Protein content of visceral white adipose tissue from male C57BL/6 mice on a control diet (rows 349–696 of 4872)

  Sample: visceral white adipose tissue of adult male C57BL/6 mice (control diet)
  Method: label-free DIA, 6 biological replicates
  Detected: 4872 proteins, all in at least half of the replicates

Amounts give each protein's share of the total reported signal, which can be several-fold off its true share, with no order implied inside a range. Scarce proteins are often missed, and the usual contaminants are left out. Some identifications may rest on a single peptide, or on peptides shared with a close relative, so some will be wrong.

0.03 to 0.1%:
  Aco1
  Acss2
  Actn4
  Akr1c6
  Aldh1a1
  Aldh1a7
  Aldh4a1
  Aldob
  Alox12
  Ap2a2
  Arpc4
  Asph
  Atic
  Atp1a3
  Atp2b4
  Atp5f1e
  Atp5po
  Blvrb
  Ca1
  Ca5b
  Cand1
  Capns1
  Capzb
  Cav2
  Cbr1
  Cct8
  Cept1
  Ces1c
  Chp1
  Clec16a
  Cmbl
  Copb2
  Coro1b
  Cox6c
  Cp
  Cyb5b
  Dars1
  Ddost
  Ddt
  Ddx5
  Dhdh
  Dhrs7
  Dlst
  Dpysl3
  Dync1h1
  Eef1d
  Ehhadh
  Eif4a3
  Eif5a
  Eno2
  Enpep
  Entpd2
  Epb41l2
  Erp29
  F13a1
  F2
  Fabp1
  Fabp3
  Fetub
  Fkbp1a
  Fkbp2
  Fn1
  Gbe1
  Get3
  Gnb1
  Got2
  Gpd1l
  Grhpr
  Gsto1
  H1-3
  H1-5
  Hibadh
  Hibch
  Hnrnpu
  Hp
  Hsd11b1
  Hsd17b12
  Hspa4
  Hyou1
  Ighg2b
  Immt
  Impa1
  Iqgap1
  Itga7
  Itpa
  Katna1
  Lama4
  Lamb2
  Lap3
  Lasp1
  Ldhb
  Lman2
  M6pr
  Mccc1
  Mcpt4
  Mgst1
  Mgst3
  Mpp1
  Mtch2
  Myh11
  Myl12b
  Nars2
  Ndrg2
  Ndufs2
  Ndufv1
  Nedd4
  Nnmt
  Oat
  Orm1
  Pabpc1
  Pcbp2
  Pcca
  Pck1
  Pgrmc1
  Pgrmc2
  Phb2
  Pnp
  Pnpla2
  Ppp2r1a
  Pramel7
  Prkacb
  Prkar2b
  Prkcsh
  Prxl2a
  Psap
  Psma3
  Psmb1
  Psmb6
  Psme1
  Ptges3
  Ester hydrolase C11orf54 homolog (Q91V76)
  Ran
  Rap1b
  Rdx
  Retn
  Rida
  Rnpep
  Rpl12
  Rps18
  Rps20
  Rps21
  Rps27l
  Rps28
  Rtn3
  Rtn4
  Sacm1l
  Sar1b
  Sgcd
  Sh3bgrl
  Snrpd3
  Snx2
  Sord
  St13
  Sucla2
  Suclg1
  Sumo3
  Synm
  Tagln2
  Tecr
  Tgm2
  Tmed9
  Tuba4a
  Tubb5
  Tufm
  Txndc17
  Uba1
  Ube2d3
  Ugt1a6
  Uqcrfs1
  Usp5
  Vat1
  Vdac1
  Vdac3
  Vps33a
  Vps41
  Vtn
  Vwa5a
  Wfs1
  Ywhae

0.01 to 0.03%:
  Acadsb
  Acox1
  Acp1
  Actg2
  Actr1a
  Actr3
  Adh5
  Ahsg
  Ak3
  Akr1a1
  Akr1b7
  Alad
  Aldh3b1
  Aldh3b2
  Aldh9a1
  Anp32a
  Anxa4
  Arhgap1
  Arhgdib
  Arpc5
  Art3
  Atl3
  Atp1a1
  Atp1b3
  Atp2a2
  Atp2b1
  Atp5pd
  Blvra
  Bmp1
  Cap1
  Carhsp1
  Ces1f
  Cfd
  Ckb
  Clic4
  Clu
  Cmpk1
  Coasy
  Copa
  Cotl1
  Cpne3
  Crip1
  Cstb
  Ctsz
  Cyc1
  Dbi
  Ddx39b
  Dhrs1
  Dhtkd1
  Dnm2
  Dnpep
  Dpep1
  Dpysl5
  Dstn
  Dynlrb1
  Ech1
  Eef1b
  Elob
  Ephx1
  Ermp1
  Esd
  Etfdh
  Fbln5
  Fermt2
  Flnc
  Fmo1
  Fth1
  Gdi1
  Gna11
  Gnai1
  Gnb2
  Gpd2
  Gpt2
  Gpx3
  H1-0
  Hacd2
  Hint1
  Hmgcs2
  Hnrnpc
  Hnrnpd
  Hsd17b8
  Hspa12b
  Iah1
  Inhca
  Isoc1
  Itgb1
  Lmna
  Lmod1
  Lrp1
  Lta4h
  Ltbp3
  Macroh2a1
  Maoa
  Map3k19
  Map4
  Mapk1
  Mccc2
  Mmut
  Mvp
  Myadm
  Nampt
  Nap1l1
  Ndufa13
  Nme1
  Nptn
  Ola1
  Pafah1b2
  Pcbp1
  Pdia4
  Pfkl
  Pgls
  Plekhj1
  Plg
  Plxna4
  Prxl2b
  Psma1
  Psma5
  Psma6
  Psma7
  Psmb5
  Ptpa
  Qdpr
  Rab18
  Rab2a
  Rab7a
  Rad23b
  Rbp4
  Rpl11
  Rpl18
  Rpl22
  Rpl3
  Rpl5
  Rpl8
  Rps13
  Rps15a
  Rps16
  Rps25
  Rps4x
  Rrbp1
  S100a10
  S100a11
  S100a6
  Scara5
  Sec31a
  Sec61b
  Sfxn1
  Slc10a1
  Slc25a10
  Slc25a11
  Sntb1
  Snx13
  Snx27
  Sod3
  Sparc
  Spr
  Srm
  Srsf2
  Stip1
  Tcp1
  Tmem109
  Tmem14c
  Trap1
  Txnrd1
  Ugp2
  Uqcrc2
  Uso1
  Vps26a
  Wars1
  Yes1